Title: Proteins secreted by primary human amniotic epithelial cells into serum-free conditioned medium (1 to 298 of 894)

Epithelial cells were isolated from the amnion, the innermost fetal membrane, collected at caesarean delivery and grown in culture. Low-passage cells were then kept for 24 hours in serum-free keratinocyte medium, and the proteins they released into this conditioned medium were identified. Such conditioned media are studied as cell-free preparations that might aid wound healing.

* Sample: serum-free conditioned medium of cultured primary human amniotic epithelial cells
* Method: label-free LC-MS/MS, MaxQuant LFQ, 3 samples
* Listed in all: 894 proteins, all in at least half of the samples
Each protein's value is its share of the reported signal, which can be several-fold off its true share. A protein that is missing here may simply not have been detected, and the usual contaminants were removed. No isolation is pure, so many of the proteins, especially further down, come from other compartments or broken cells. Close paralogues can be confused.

rank,symbol,amount (ppm)
1,THBS1,110000
2,FN1,110000
3,ACTG1,35000
4,TGFBI,27000
5,SPARC,17000
6,LAMA3,14000
7,TPI1,14000
8,SERPINE1,13000
9,YWHAE,13000
10,HSPA8,12000
11,HSPA5,12000
12,VIM,12000
13,ANXA2/ANXA2P2,12000
14,TAGLN,12000
15,HSP90AA1,11000
16,COL1A2,10000
17,LAMC2,10000
18,PKM,10000
19,PSAP,10000
20,TPM4,9300
21,ALDOA,8100
22,LAMB3,8000
23,FLNB,7700
24,ENO1,6800
25,FSTL1,6600
26,S100A6,6400
27,ACTN4,6200
28,UBA52/RPS27A/UBB/…,6100
29,YWHAZ,5600
30,UCHL1,5400
31,PRDX1,5300
32,PEBP1,5200
33,P4HB,5200
34,PARK7,4900
35,FBN1,4700
36,OLFML3,4600
37,TUBA1B,4500
38,TPM1,4400
39,COL5A1,4300
40,PGAM1/PGAM2,4300
41,CLU,4200
42,LDHA,4100
43,HSPA1B/HSPA1A,4100
44,IGFBP3,4000
45,PDIA3,4000
46,CALM3/CALM2/CALM1,4000
47,EEF1A1/EEF1A1P5,4000
48,HSP90B1,3900
49,VCL,3600
50,CALR,3500
51,CCDC80,3500
52,YWHAQ,3300
53,DKK3,3300
54,NME2/NME2P1,3300
55,SOD1,3300
56,CFL1,3300
57,ACTC1/ACTA1,3300
58,MSN,3300
59,EEF2,3200
60,COL3A1,3200
61,ANXA1,3200
62,IGFBP5,3100
63,NUCB1,3100
64,SFN,2900
65,HSP90AB1,2900
66,AHCY,2700
67,SPTAN1,2700
68,HNRNPA2B1,2700
69,TPM3,2700
70,FLNA,2600
71,COL12A1,2600
72,GDI2,2600
73,ACTN1,2500
74,COL1A1,2500
75,IGF2,2500
76,MDH1,2400
77,VCP,2300
78,PPIA,2300
79,TAGLN2,2200
80,TNXB,2100
81,PRDX6,2000
82,ANXA5,1900
83,GAPDH,1900
84,SERPINE2,1900
85,ALDH1A1,1900
86,LGALS1,1900
87,ST13/ST13P5/ST13P4,1800
88,PGK1,1800
89,MMP9,1800
90,CST6,1800
91,TUBB4B,1800
92,FBLN1,1800
93,IGFBP2,1800
94,GDI1,1700
95,TLN1,1700
96,LMNA,1700
97,PXDN,1600
98,PFN1,1600
99,SCG3,1600
100,CTSD,1600
101,TIMP1,1600
102,S100A4,1600
103,NID2,1500
104,TXN,1500
105,PRDX2,1500
106,YWHAG,1500
107,HSPA9,1500
108,LUM,1400
109,EIF4A2,1400
110,ARHGDIA,1400
111,MMP2,1400
112,STIP1,1400
113,ATP5F1B,1400
114,PLS3,1400
115,DPYSL2,1300
116,YWHAB,1300
117,SCG2,1300
118,S100A11,1300
119,IGFBP7,1300
120,LAMC1,1300
121,FBN2,1200
122,RAB1A,1200
123,ALDOC,1200
124,CTSB,1200
125,COL6A3,1200
126,LAMB1,1200
127,QSOX1,1200
128,ANP32A,1200
129,RAB2A,1200
130,SET/SETSIP,1200
131,CKB,1200
132,BMP1,1200
133,SERPINF1,1200
134,SPTBN1,1100
135,UBA1,1100
136,HSPE1,1100
137,PSMA6,1100
138,COL6A1,1100
139,B2M,1100
140,CAP1,1100
141,EZR,1100
142,CLTC,1100
143,NCL,1100
144,LCP1,1000
145,TALDO1,1000
146,PPIB,1000
147,PSMA7,1000
148,HNRNPK,1000
149,FKBP1A,980
150,CLSTN1,970
151,HNRNPA1/HNRNPA1L2,970
152,SERPINB2,960
153,LDHB,960
154,GSN,950
155,DPYSL3,950
156,PRDX4,950
157,RAD23B,950
158,EEF1G,950
159,HSPD1,930
160,TGM2,930
161,TKT,920
162,WDR1,920
163,POMC,900
164,PGM1,900
165,MYH9,890
166,H4C1,860
167,SH3BGRL3,850
168,DSTN,840
169,AKR1B1,840
170,HSPG2,800
171,RPS3,800
172,FABP5,790
173,VAT1,780
174,PTGES3,770
175,YWHAH,770
176,PRSS23,760
177,PSMA3,760
178,CPE,760
179,AKR1A1,760
180,VAT1L,750
181,DBI,750
182,STMN1,740
183,MDH2,740
184,HYOU1,730
185,UBE2K,730
186,LTBP2,720
187,CST3,710
188,POSTN,700
189,PCMT1,700
190,CAPZA2,700
191,TUBB,690
192,RPS12,670
193,CALU,670
194,HSPA4,670
195,ANXA3,670
196,GLOD4,670
197,ECM1,670
198,ARF1/ARF3,660
199,NME1,660
200,HNRNPA3,660
201,PSMA5,660
202,GAS6,650
203,EEF1B2,650
204,GSTP1,650
205,GNAO1,640
206,RAN,640
207,HDGF,640
208,MFAP5,630
209,PSMB3,620
210,IQGAP1,610
211,LGALS3BP,610
212,NPEPPS,610
213,ACTR3,610
214,PRDX3,610
215,DDX39B/DDX39A,600
216,ALDH9A1,600
217,SDF4,600
218,KRT8,590
219,GSTA4,580
220,AGRN,580
221,MYL6,570
222,PLOD1,570
223,GRN,570
224,CMPK1,570
225,PCBD1,560
226,NUTF2,550
227,ATP6V1B2,540
228,PSMA4,540
229,TIMP2,540
230,PGD,530
231,UBE2N/UBE2NL,530
232,APP,530
233,FKBP2,530
234,IGSF1,530
235,CRYZ,530
236,GSTM1/GSTM4,530
237,SFRP1,530
238,TPPP3,530
239,RAB11B/RAB11A,530
240,CNN1,520
241,AHNAK,520
242,FTH1,510
243,RPS28,510
244,BPNT1,500
245,CRISPLD2,500
246,KTN1,500
247,GANAB,490
248,EIF5A/EIF5A2/EIF5AL1,490
249,NPM1,480
250,MSLN,480
251,ENO3,480
252,NPC2,470
253,PDIA6,470
254,TXNL1,470
255,OS9,460
256,TSHB,460
257,GSTM3,460
258,HNRNPD,450
259,ALDH2,450
260,LTBP1,450
261,CLIC1,440
262,PDIA4,440
263,PSMB1,440
264,PTPA,430
265,RAB6A/RAB6B,430
266,DDB1,430
267,CCT8,430
268,DAG1,420
269,A2ML1,420
270,COL6A2,420
271,PRDX5,420
272,KPNB1,420
273,SERPINH1,420
274,DDAH1,420
275,PSMA1,420
276,AGR2,410
277,FSCN1,410
278,SERPINB7,410
279,HSPB1,410
280,HSPA2,400
281,PEA15,400
282,PSME1,400
283,IGFBP6,400
284,NSFL1C,400
285,RHOA/RHOC,390
286,RAB5B,390
287,TFG,390
288,ALDH1A2,390
289,MFAP2,390
290,ARPC2,380
291,ENO2,380
292,QDPR,370
293,MIF,370
294,PSMB4,370
295,PSMB7,370
296,ANXA8,370
297,CCT2,360
298,GNPDA1,360

Thrombospondin-1 and fibronectin lead the list, and the three chains of laminin-332 (LAMA3, LAMB3, LAMC2), the laminin of epithelial basement membranes, rank high. This fits an epithelial origin. Many abundant intracellular proteins, such as glycolytic enzymes, chaperones and 14-3-3 proteins, also appear, so the medium reflects some release of cell contents as well as true secretion.